**Serum plasmalogens and lysophosphatidylcholines in human sepsis-induced indirect ARDS compared with healthy adults**

Adults admitted to intensive care with sepsis from a non-pulmonary source who developed indirect (extrapulmonary) acute respiratory distress syndrome had serum drawn within 48 hours of admission. They were compared with healthy people from a health screening centre. Plasmalogens are ether-linked phospholipids with antioxidant roles, and lysophosphatidylcholines are products of phospholipase action on phosphatidylcholine.

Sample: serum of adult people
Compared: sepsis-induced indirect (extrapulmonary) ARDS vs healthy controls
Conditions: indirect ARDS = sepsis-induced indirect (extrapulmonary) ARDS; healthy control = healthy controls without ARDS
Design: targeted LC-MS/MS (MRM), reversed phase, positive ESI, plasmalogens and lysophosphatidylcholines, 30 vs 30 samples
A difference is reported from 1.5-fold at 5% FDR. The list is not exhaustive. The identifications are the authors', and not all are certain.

Of 12 compounds compared, none was higher and 11 lower in “indirect ARDS” than in “healthy control”.

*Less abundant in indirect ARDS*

| Compound | Factor | Same direction in |
| --- | --- | --- |
| LPC P-18:0 | 5.3-fold | 29/30 |
| LPE P-18:0 | 5-fold | 30/30 |
| LPC 18:2 | 4.1-fold | 27/30 |
| LPC 18:0 | 4-fold | 30/30 |
| LPC 16:0 | 3.9-fold | 30/30 |
| PE P-18:0/20:4 | 3.8-fold | 30/30 |
| LPC 18:1 | 3-fold | 27/30 |
| PE P-18:0/22:6 | 2.9-fold | 30/30 |
| PC P-18:0/22:6 | 2.7-fold | 29/30 |
| PE P-18:0/18:1 | 2.5-fold | 28/30 |
| PC P-18:0/20:4 | 1.8-fold | 28/30 |

Nearly all measured species are lower in patients. The plasmalogen lysolipids LPC P-18:0 and LPE P-18:0 fall about fivefold, and the acyl lysophosphatidylcholines fall three- to fourfold. The controls were healthy people rather than septic patients without ARDS, so these differences reflect sepsis and critical illness as a whole, not ARDS alone.